## BT_1333, Putative dihydropyrimidine dehydrogenase, Bacteroides thetaiotaomicron

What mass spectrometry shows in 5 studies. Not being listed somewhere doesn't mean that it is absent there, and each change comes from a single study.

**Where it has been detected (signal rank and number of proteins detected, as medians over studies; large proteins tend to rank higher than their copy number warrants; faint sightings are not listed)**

- cultured cells; no. 360 of 1900 (4 studies, 220 to 400)
- cultured cells (Bacteroides thetaiotaomicron with Agathobacter rectalis); no. 370 of 2000 (1 study)

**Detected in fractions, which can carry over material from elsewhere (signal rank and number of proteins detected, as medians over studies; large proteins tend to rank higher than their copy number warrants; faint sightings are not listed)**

- cultured cells, membranes; no. 250 of 3200 (1 study)

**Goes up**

- Bacteroides thetaiotaomicron VPI-5482 cultures in minimal medium; egg-white protein vs glucose as sole carbon source: 1.9x (n=3)
- Bacteroides thetaiotaomicron VPI-5482 cultures in minimal medium; mucin vs glucose as sole carbon source: 1.8x (n=3)